== Whole-cell proteome of Corynebacterium silvaticum strain W25 in exponential growth in brain heart infusion (rows 1–374 of 748) ==

Corynebacterium silvaticum is a recently described animal pathogen that causes necrotizing lymphadenitis. It is closely related to the zoonotic Corynebacterium ulcerans and to Corynebacterium pseudotuberculosis, a pathogen of small ruminants. Strain W25 was grown to exponential phase in brain heart infusion broth without supplements. The cells were then broken with glass beads, and the soluble proteins left after removing debris by centrifugation were identified by label-free LC-MS/MS.

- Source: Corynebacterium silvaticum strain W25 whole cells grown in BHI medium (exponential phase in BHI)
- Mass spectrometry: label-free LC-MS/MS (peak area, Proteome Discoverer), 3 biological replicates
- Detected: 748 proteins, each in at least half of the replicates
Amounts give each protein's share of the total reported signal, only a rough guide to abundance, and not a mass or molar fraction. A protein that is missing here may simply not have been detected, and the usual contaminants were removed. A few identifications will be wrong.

gap (Glyceraldehyde-3-phosphate dehydrogenase): 7.4%; tuf (Elongation factor Tu): 6.9%; groL (60 kDa chaperonin): 6.1%; eno (Enolase): 3.8%; dnaK (Chaperone protein DnaK): 2.9%; EU802_01740 (Peroxiredoxin): 2.6%; rplL (50S ribosomal protein L7/L12): 2.5%; cysK (Cysteine synthase): 2.2%; tpiA (Triosephosphate isomerase): 1.9%; tsf (Elongation factor Ts): 1.4%; ahpD (Alkyl hydroperoxide reductase AhpD): 1.2%; rplX (50S ribosomal protein L24): 1.1%; fusA (Elongation factor G): 1.1%; rpsG (30S ribosomal protein S7): 1%; rpsE (30S ribosomal protein S5): 0.93%; rplV (50S ribosomal protein L22): 0.92%; rplO (50S ribosomal protein L15): 0.86%; pckG (Phosphoenolpyruvate carboxykinase): 0.82%; ackA (Acetate kinase): 0.81%; EU802_09705 (Superoxide dismutase): 0.81%; groS (10 kDa chaperonin): 0.77%; pgk (Phosphoglycerate kinase): 0.75%; rpoA (DNA-directed RNA polymerase subunit alpha): 0.68%; EU802_03025 (Citrate synthase): 0.67%; rplU (50S ribosomal protein L21): 0.66%; rplR (50S ribosomal protein L18): 0.66%, detected in 2 of 3; EU802_09315 (30S ribosomal protein S1): 0.66%; EU802_07450 (Acetyl/propionyl/methylcrotonyl-CoA carboxylase subunit alpha): 0.6%.
tpx (Thiol peroxidase): 0.59%; rplA (50S ribosomal protein L1): 0.59%; rplF (50S ribosomal protein L6): 0.58%; rplI (50S ribosomal protein L9): 0.58%; prs (Ribose-phosphate pyrophosphokinase): 0.57%; gpmA (2,3-bisphosphoglycerate-dependent phosphoglycerate mutase): 0.55%; EU802_08720 (Phosphate acetyltransferase): 0.53%; atpD (ATP synthase subunit beta): 0.52%; ptsP (Phosphoenolpyruvate-protein phosphotransferase): 0.5%; EU802_08460 (DUF1729 domain-containing protein): 0.47%; fumC (Fumarate hydratase class II): 0.44%; glpX (Fructose-1,6-bisphosphatase): 0.42%; EU802_08595 (Dipeptidase): 0.42%; rpoC (DNA-directed RNA polymerase subunit beta'): 0.4%; clp2 (ATP-dependent Clp protease proteolytic subunit): 0.4%; greA (Transcription elongation factor GreA): 0.38%; pgi (Glucose-6-phosphate isomerase): 0.38%; sufD (Fe-S cluster assembly protein SufD): 0.38%; rpsI (30S ribosomal protein S9): 0.38%; rplD (50S ribosomal protein L4): 0.37%; CULC0211_15410 (Nitrogen regulatory protein P-II 1): 0.36%; sucB (Dihydrolipoamide acetyltransferase component of pyruvate dehydrogenase complex): 0.36%; EU802_01770 (Metal-dependent transcriptional regulator): 0.35%; EU802_02360 (Transketolase): 0.34%; folD (Bifunctional protein FolD): 0.33%; EU802_07340 (O-acetylhomoserine/O-acetylserine sulfhydrylase): 0.32%; rplP (50S ribosomal protein L16): 0.32%; EU802_00430 (GuaB1 family IMP dehydrogenase-related protein): 0.31%.
rplC (50S ribosomal protein L3): 0.31%; EU802_05430 (Peptidyl-prolyl cis-trans isomerase): 0.31%; rplS (50S ribosomal protein L19): 0.3%; rplN (50S ribosomal protein L14): 0.3%; EU802_10695 (Acetyl-CoA hydrolase/transferase family protein): 0.3%; atpA (ATP synthase subunit alpha): 0.3%; ettA (Energy-dependent translational throttle protein EttA): 0.3%; pyk (Pyruvate kinase): 0.28%; tig (Trigger factor): 0.28%; rpsP (30S ribosomal protein S16): 0.28%; rplJ (50S ribosomal protein L10): 0.28%; rpsH (30S ribosomal protein S8): 0.27%; rpoB (DNA-directed RNA polymerase subunit beta): 0.26%; upp (Uracil phosphoribosyltransferase): 0.26%; ftsZ (Cell division protein FtsZ): 0.26%; EU802_02570 (YbhB/YbcL family Raf kinase inhibitor-like protein): 0.26%; rplY (50S ribosomal protein L25): 0.26%; EU802_08725 (Pyridine nucleotide-disulfide oxidoreductase): 0.25%; glyQS (Glycine--tRNA ligase): 0.25%; gatA (Glutamyl-tRNA(Gln) amidotransferase subunit A): 0.25%; raiA (Ribosome hibernation promoting factor): 0.24%; EU802_00755 (DivIVA domain-containing protein): 0.24%; rplQ (50S ribosomal protein L17): 0.24%; gndA (6-phosphogluconate dehydrogenase, decarboxylating): 0.24%; ribH (6,7-dimethyl-8-ribityllumazine synthase): 0.24%; mihF (Integration host factor): 0.23%; pyrH (Uridylate kinase): 0.22%; EU802_04360 (Tetratricopeptide repeat protein): 0.22%.
EU802_02415 (Cysteine desulfurase): 0.21%; aceE (Pyruvate dehydrogenase E1 component): 0.21%; EU802_10495 (INTEIN_C_TER domain-containing protein): 0.2%; nrdE (Ribonucleoside-diphosphate reductase): 0.2%; clpP1 (ATP-dependent Clp protease proteolytic subunit): 0.2%; rplE (50S ribosomal protein L5): 0.2%; EU802_08810 (Uncharacterized protein): 0.2%; efp (Elongation factor P): 0.2%; argS (Arginine--tRNA ligase): 0.2%; trpD (Anthranilate phosphoribosyltransferase): 0.19%; fbaA (Fructose-bisphosphate aldolase): 0.19%; rpsC (30S ribosomal protein S3): 0.19%; guaB (Inosine-5'-monophosphate dehydrogenase): 0.19%; aspS (Aspartate--tRNA(Asp/Asn) ligase): 0.19%; rplW (50S ribosomal protein L23): 0.19%; dapD (2,3,4,5-tetrahydropyridine-2,6-dicarboxylate N-succinyltransferase): 0.19%; EU802_04065: 0.18%; EU802_02900 (FHA domain-containing protein): 0.18%; rpsO (30S ribosomal protein S15): 0.18%; EU802_07500 (Acyl-CoA carboxylase subunit beta): 0.18%; trpS (Tryptophan--tRNA ligase): 0.18%; adk (Adenylate kinase): 0.17%; rplB (50S ribosomal protein L2): 0.17%; pnp (Polyribonucleotide nucleotidyltransferase): 0.17%; EU802_07430 (NAD(P)H-quinone dehydrogenase): 0.17%; EU802_09495 (AMP-binding protein): 0.17%; pyrE (Orotate phosphoribosyltransferase): 0.17%; proS (Proline--tRNA ligase): 0.17%.
EU802_09755 (Lsr2 family protein): 0.17%; trpA (Tryptophan synthase alpha chain): 0.17%; clpB (Chaperone protein ClpB): 0.17%; argG (Argininosuccinate synthase): 0.17%; EU802_08880 (Glycerol-3-phosphate dehydrogenase): 0.16%; ileS (Isoleucine--tRNA ligase): 0.16%; rpsS (30S ribosomal protein S19): 0.16%, detected in 2 of 3; EU802_08875 (Sulfurtransferase): 0.16%; rnj (Ribonuclease J): 0.16%; thrB (Homoserine kinase): 0.16%; EU802_05045 (Dehydrogenase): 0.16%; lpdA (Dihydrolipoyl dehydrogenase): 0.15%; EU802_02450 (UPF0210 protein EU802_02450): 0.15%; EU802_00625 (Phospho-2-dehydro-3-deoxyheptonate aldolase): 0.15%; EU802_06585 (Long-chain fatty acid--CoA ligase): 0.15%; gyrA (DNA gyrase subunit A): 0.15%; guaA (GMP synthase [glutamine-hydrolyzing]): 0.15%; EU802_04280 (Threonylcarbamoyl-AMP synthase): 0.15%; EU802_03900 (DUF402 domain-containing protein): 0.15%; asd (Aspartate-semialdehyde dehydrogenase): 0.15%; EU802_09520 (Esterase family protein): 0.14%; rpsJ (30S ribosomal protein S10): 0.14%, detected in 2 of 3; EU802_00525 (Branched-chain-amino-acid aminotransferase): 0.14%; CUL131002_0580 (HAD family hydrolase): 0.14%; rpsD (30S ribosomal protein S4): 0.14%; rpe (Ribulose-phosphate 3-epimerase): 0.13%; EU802_06060 (Thioredoxin): 0.13%, detected in 2 of 3; glyA (Serine hydroxymethyltransferase): 0.13%.
EU802_10270 (Thiamine biosynthesis protein ThiJ): 0.13%; EU802_01690 (1-phosphofructokinase family hexose kinase): 0.13%; atpG (ATP synthase gamma chain): 0.12%; hisD (Histidinol dehydrogenase): 0.12%; mdh (Malate dehydrogenase): 0.12%; infB (Translation initiation factor IF-2): 0.12%; glgX (Glycogen debranching enzyme GlgX): 0.12%; hisC (Putative phenylalanine aminotransferase): 0.12%; EU802_10835 (Adenylosuccinate lyase): 0.12%; EU802_09490 (Alpha/beta fold hydrolase): 0.12%; gltX (Glutamate--tRNA ligase): 0.12%; EU802_10900 (Pyruvate dehydrogenase): 0.12%; leuS (Leucine--tRNA ligase): 0.12%; nusG (Transcription termination/antitermination protein NusG): 0.11%; EU802_01840 (DUF3710 domain-containing protein): 0.11%; lipB (Octanoyltransferase): 0.11%; EU802_04395 (Electron transfer flavoprotein subunit alpha/FixB family protein): 0.11%; alaS (Alanine--tRNA ligase): 0.11%; EU802_06160 (Aspartokinase): 0.11%; EU802_03050 (Aldo/keto reductase): 0.11%; EU802_02160 (Aminopeptidase P family protein): 0.11%; aspA (Aspartate ammonia-lyase): 0.11%; ald (Alanine dehydrogenase): 0.11%; grpE (Protein GrpE): 0.11%; EU802_00980 (Glutamate dehydrogenase): 0.11%; serC (Phosphoserine transaminase): 0.11%; dapB (4-hydroxy-tetrahydrodipicolinate reductase): 0.11%; EU802_07345 (Isocitrate dehydrogenase): 0.11%.
pfkA (ATP-dependent 6-phosphofructokinase): 0.11%; EU802_04025 (O-methyltransferase): 0.1%; typA (Translational GTPase TypA): 0.1%; EU802_09340 (Universal stress protein): 0.1%; thrS (Threonine--tRNA ligase): 0.098%; gatB (Aspartyl/glutamyl-tRNA(Asn/Gln) amidotransferase subunit B): 0.098%; rpmE2 (50S ribosomal protein L31 type B): 0.098%, detected in 2 of 3; EU802_04495 (Aldo/keto reductase): 0.097%, detected in 2 of 3; tgt (Queuine tRNA-ribosyltransferase): 0.097%; glgP (Alpha-1,4 glucan phosphorylase): 0.095%; EU802_06280 (RidA family protein): 0.094%; EU802_05605 (ParA family protein): 0.094%; nagB (Glucosamine-6-phosphate deaminase): 0.092%; EU802_07280 (Metal-dependent transcriptional regulator): 0.092%; ldh (L-lactate dehydrogenase): 0.092%; hemL (Glutamate-1-semialdehyde 2,1-aminomutase): 0.091%; ahcY (Adenosylhomocysteinase): 0.09%; EU802_11095 (Pyridoxal phosphate-dependent aminotransferase): 0.09%; EU802_07455 (Sulfurtransferase): 0.089%; rph (Ribonuclease PH): 0.089%; deaD (ATP-dependent RNA helicase DeaD): 0.088%; EU802_09080 (D-3-phosphoglycerate dehydrogenase): 0.088%; lysS (Lysine--tRNA ligase): 0.088%; metG (Methionine--tRNA ligase): 0.087%; nrdF (Ribonucleoside-diphosphate reductase subunit beta): 0.086%; ureE (Urease accessory protein UreE): 0.086%; EU802_04895 (Peptidase M13): 0.085%; EU802_03415 (Antibiotic biosynthesis monooxygenase): 0.085%.
mtr (Mycothione reductase): 0.085%; EU802_09250 (Acetyl-CoA carboxylase biotin carboxyl carrier protein subunit): 0.085%; EU802_10760 (Folate-binding protein): 0.084%; der: 0.084%; EU802_05610 (ParB/RepB/Spo0J family partition protein): 0.083%; rbsK (Ribokinase): 0.083%; EU802_10560 (Cupin domain-containing protein): 0.083%; sufB (Fe-S cluster assembly protein SufB): 0.081%; tyrS (Tyrosine--tRNA ligase): 0.08%; sufC (Fe-S cluster assembly ATPase SufC): 0.079%; EU802_04045 (Iron-sulfur cluster carrier protein): 0.078%; EU802_00995 (DivIVA domain-containing protein): 0.077%; EU802_05980 (MarR family transcriptional regulator): 0.077%; trpB (Tryptophan synthase beta chain): 0.076%; gatC (Aspartyl/glutamyl-tRNA(Asn/Gln) amidotransferase subunit C): 0.075%; pepA (Probable cytosol aminopeptidase): 0.074%; hpt (Hypoxanthine phosphoribosyltransferase): 0.073%; ispG (4-hydroxy-3-methylbut-2-en-1-yl diphosphate synthase (flavodoxin)): 0.073%; msrA (Peptide methionine sulfoxide reductase MsrA): 0.072%, detected in 2 of 3; rplM (50S ribosomal protein L13): 0.071%; tal (Transaldolase): 0.071%; EU802_06290 (Crp/Fnr family transcriptional regulator): 0.07%; purA (Adenylosuccinate synthetase): 0.068%; secA (Protein translocase subunit SecA): 0.068%; EU802_09485 (Acyl-CoA carboxylase subunit beta): 0.066%; EU802_08255 (Ribose-5-phosphate isomerase): 0.066%; EU802_04715 (VOC family protein): 0.065%; ddl (D-alanine--D-alanine ligase): 0.065%.
EU802_08745 (Phosphoribosyltransferase): 0.065%; topA (DNA topoisomerase 1): 0.065%; ssb (Single-stranded DNA-binding protein): 0.064%, detected in 2 of 3; EU802_11140 (NAD-dependent succinate-semialdehyde dehydrogenase): 0.063%; EU802_05855 (N-acylglucosamine-6-phosphate 2-epimerase): 0.063%, detected in 2 of 3; lutA ((Fe-S)-binding protein): 0.063%; EU802_09710 (NAD(P)H-dependent oxidoreductase): 0.062%, detected in 2 of 3; EU802_04390 (Electron transfer flavoprotein beta subunit/FixA family protein): 0.062%; pheT (Phenylalanine--tRNA ligase beta subunit): 0.062%; EU802_03310 (MogA/MoaB family molybdenum cofactor biosynthesis protein): 0.062%; glmS (Glutamine--fructose-6-phosphate aminotransferase [isomerizing]): 0.061%; sigA (RNA polymerase sigma factor SigA): 0.061%; ppc (Phosphoenolpyruvate carboxylase): 0.061%; prfB (Peptide chain release factor 2): 0.06%; EU802_04860 (FAD-binding oxidoreductase): 0.06%; EU802_03305 (PDZ domain-containing protein): 0.059%; EU802_00410 (Threonine synthase): 0.058%; serS (Serine--tRNA ligase): 0.058%; EU802_04245 (Homoserine dehydrogenase): 0.058%; EU802_02665 (tRNA (adenine(58)-N(1))-methyltransferase TrmI): 0.058%; arsC (Arsenate reductase (Glutaredoxin)): 0.058%, detected in 2 of 3; EU802_00560 (Cytochrome c oxidase subunit II): 0.057%, detected in 2 of 3; EU802_01735 (LysR family transcriptional regulator): 0.057%; EU802_03255 (TetR/AcrR family transcriptional regulator): 0.056%; EU802_11200 (Uncharacterized protein): 0.056%; fkbP (Peptidyl-prolyl cis-trans isomerase): 0.056%; EU802_03580 (DUF501 domain-containing protein): 0.055%; EU802_11630 (Aminotransferase class I/II-fold pyridoxal phosphate-dependent enzyme): 0.054%.
EU802_09960 (ATP-dependent Clp protease ATP-binding subunit): 0.054%; EU802_01785 (Methyltransferase): 0.054%; EU802_01555 (YCII domain-containing protein): 0.054%; EU802_11280 (Pseudouridine synthase): 0.054%; EU802_06820 (Polyprenyl synthetase family protein): 0.054%; EU802_06575 (DUF2505 domain-containing protein): 0.054%; mce (Methylmalonyl-CoA epimerase): 0.053%; hisI (Phosphoribosyl-AMP cyclohydrolase): 0.053%; EU802_08290 (Acyl-CoA thioesterase): 0.052%; thyA (Thymidylate synthase): 0.052%; purC (Phosphoribosylaminoimidazole-succinocarboxamide synthase): 0.052%; ureC (Urease subunit alpha): 0.052%; manA (Mannose-6-phosphate isomerase, class I): 0.051%; CULC0211_02150 (tRNA adenosine deaminase): 0.051%, detected in 2 of 3; gcvT (Aminomethyltransferase): 0.05%; ilvC (Ketol-acid reductoisomerase (NADP(+))): 0.05%; tcsR3 (DNA-binding response regulator): 0.05%; EU802_05015 (DUF885 domain-containing protein): 0.05%; rapZ (Nucleotide-binding protein EU802_02300): 0.049%; map (Methionine aminopeptidase): 0.049%; hemH (Ferrochelatase): 0.049%; EU802_07765 (DUF3107 domain-containing protein): 0.049%; tsaD (tRNA N6-adenosine threonylcarbamoyltransferase): 0.048%, detected in 2 of 3; EU802_01505 (Nucleoside hydrolase): 0.048%; EU802_05565 (Beta sliding clamp): 0.048%; EU802_06500 (Esterase family protein): 0.048%; fhs (Formate--tetrahydrofolate ligase): 0.048%; trpF (N-(5'-phosphoribosyl)anthranilate isomerase): 0.048%.
CUL131002_0894c (Lactate utilization protein C): 0.048%; glmU (Bifunctional protein GlmU): 0.047%; hisG (ATP phosphoribosyltransferase): 0.047%; CULC0211_11200 (UPF0434 protein Cul131001_1082): 0.046%; fmt (Methionyl-tRNA formyltransferase): 0.046%; ilvA (L-threonine dehydratase): 0.046%; pdxS (Pyridoxal 5'-phosphate synthase subunit PdxS): 0.046%, detected in 2 of 3; frr (Ribosome-recycling factor): 0.046%; EU802_08535 (Nicotinate phosphoribosyltransferase): 0.046%; EU802_06065 (PspA/IM30 family protein): 0.045%; EU802_10930 (Uncharacterized protein): 0.045%; trxA3 (Thioredoxin): 0.045%; rpsK (30S ribosomal protein S11): 0.044%; dut (Deoxyuridine 5'-triphosphate nucleotidohydrolase): 0.044%; rbpA (RNA polymerase-binding protein RbpA): 0.044%, detected in 2 of 3; EU802_07495 (Acyl-CoA carboxylase subunit beta): 0.043%; acnA (Aconitate hydratase): 0.042%; EU802_03995 (DUF3117 domain-containing protein): 0.042%; EU802_04375 (ABC transporter ATP-binding protein): 0.042%; EU802_03195 (NAD-dependent succinate-semialdehyde dehydrogenase): 0.041%; EU802_08775 (Uncharacterized protein): 0.041%, detected in 2 of 3; atpH (ATP synthase subunit delta): 0.041%; gpsA (Glycerol-3-phosphate dehydrogenase): 0.041%; trpC (Indole-3-glycerol phosphate synthase TrpC): 0.04%; priA (1-(5-phosphoribosyl)-5-[(5-phosphoribosylamino)methylideneamino] imidazole-4-carboxamide isomerase): 0.04%; EU802_00910 (Inositol monophosphatase family protein): 0.04%; rho (Transcription termination factor Rho): 0.04%; EU802_01815 (ROK family protein): 0.039%.
EU802_07240 (Methionine ABC transporter substrate-binding protein): 0.039%; EU802_11015 (ABC transporter substrate-binding protein): 0.039%; rpmA (50S ribosomal protein L27): 0.039%; ychF (Ribosome-binding ATPase YchF): 0.039%; EU802_08160 (Rne/Rng family ribonuclease): 0.038%; EU802_04220 (Iron-sulfur cluster-binding protein): 0.038%; rlmB (23S rRNA (Guanosine(2251)-2'-O)-methyltransferase RlmB): 0.038%; mshD (Mycothiol acetyltransferase): 0.038%; EU802_03970 (Succinyl-diaminopimelate desuccinylase): 0.037%, detected in 2 of 3; EU802_08395 (SDR family oxidoreductase): 0.037%; glmM (Phosphoglucosamine mutase): 0.037%; EU802_00335 (GTP cyclohydrolase 1 type 2 homolog): 0.037%; valS (Valine--tRNA ligase): 0.037%; rsmH (Ribosomal RNA small subunit methyltransferase H): 0.037%; EU802_11645 (Nucleoid-associated protein EU802_11645): 0.036%; cysS (Cysteine--tRNA ligase): 0.036%; zwf (Glucose-6-phosphate 1-dehydrogenase): 0.035%; EU802_03450 (Enoyl-CoA hydratase/isomerase family protein): 0.035%; EU802_01990 (Probable transcriptional regulatory protein EU802_01990): 0.035%; EU802_04095 (Uncharacterized protein): 0.034%; sepF (Cell division protein SepF): 0.034%; mca (Mycothiol S-conjugate amidase): 0.034%; EU802_05775 (FAD-dependent oxidoreductase): 0.034%; cobJ (Precorrin-3B C(17)-methyltransferase): 0.034%; pheS (Phenylalanine--tRNA ligase alpha subunit): 0.034%; polA (DNA polymerase I): 0.034%; glpK (Glycerol kinase): 0.034%; EU802_02975 (DUF3235 domain-containing protein): 0.034%.
nusB (Transcription antitermination protein NusB): 0.033%, detected in 2 of 3; truB (tRNA pseudouridine synthase B): 0.033%, detected in 2 of 3; nadE (NH(3)-dependent NAD(+) synthetase): 0.033%; ureB (Urease subunit beta): 0.033%; carB (Carbamoyl-phosphate synthase large chain): 0.032%; cobT (Nicotinate-nucleotide--dimethylbenzimidazole phosphoribosyltransferase): 0.032%; xseB (Exodeoxyribonuclease 7 small subunit): 0.032%, detected in 2 of 3; EU802_02565 (HPr family phosphocarrier protein): 0.031%; EU802_08200 (TetR/AcrR family transcriptional regulator): 0.031%; EU802_01625 (DUF349 domain-containing protein): 0.03%; mshC (L-cysteine:1D-myo-inositol 2-amino-2-deoxy-alpha-D-glucopyranoside ligase): 0.03%; ruvA (Holliday junction ATP-dependent DNA helicase RuvA): 0.03%; ureG (Urease accessory protein UreG): 0.03%, detected in 2 of 3; CUL131002_0311 (DNA-binding protein): 0.029%, detected in 2 of 3; hisH (Imidazole glycerol phosphate synthase subunit HisH): 0.029%; EU802_08435 (Antibiotic biosynthesis monooxygenase): 0.029%; rpsM (30S ribosomal protein S13): 0.029%; EU802_04865 (Decaprenylphospho-beta-D-erythro-pentofuranosid-2-ulose 2-reductase): 0.029%; carA (Carbamoyl-phosphate synthase small chain): 0.029%; EU802_07060 (Asp23/Gls24 family envelope stress response protein): 0.029%; EU802_03465 (Glyceraldehyde-3-phosphate dehydrogenase): 0.028%; murE (UDP-N-acetylmuramoyl-L-alanyl-D-glutamate--2,6-diaminopimelate ligase): 0.028%; murD (UDP-N-acetylmuramoylalanine--D-glutamate ligase): 0.028%; murC (UDP-N-acetylmuramate--L-alanine ligase): 0.028%; folP (Dihydropteroate synthase): 0.028%; miaB (tRNA-2-methylthio-N(6)-dimethylallyladenosine synthase): 0.027%; hisS (Histidine--tRNA ligase): 0.027%; EU802_01575 (PspA/IM30 family protein): 0.027%.
EU802_08445 (Thioredoxin-dependent thiol peroxidase): 0.027%; EU802_10005 (Uncharacterized protein): 0.027%, detected in 2 of 3; EU802_02065 (L-serine dehydratase): 0.027%, detected in 2 of 3; CUL131002_0622 (Biotin/lipoyl-binding protein): 0.026%; obgE: 0.026%; EU802_01930 (Copper chaperone PCu(A)C): 0.026%, detected in 2 of 3; EU802_07220 (Uncharacterized protein): 0.026%; CULC0211_07150 (Methylmalonyl-CoA carboxytransferase subunit 5S): 0.026%; EU802_02820 (NAD(P)/FAD-dependent oxidoreductase): 0.026%; EU802_06870 (Aminopeptidase): 0.026%, detected in 2 of 3.

The most abundant proteins are the glycolytic enzymes glyceraldehyde-3-phosphate dehydrogenase, enolase and triosephosphate isomerase, the translation factors EF-Tu, EF-Ts and EF-G, and the GroEL/GroES and DnaK chaperones, as expected for a fast-growing bacterial cytosol. Antioxidant enzymes also rank high, among them a peroxiredoxin, AhpD, superoxide dismutase and thiol peroxidase. Values are each protein's estimated share of total protein by the total protein approach, not absolute amounts. Because insoluble debris was spun out after lysis, membrane and cell-wall proteins are probably under-represented.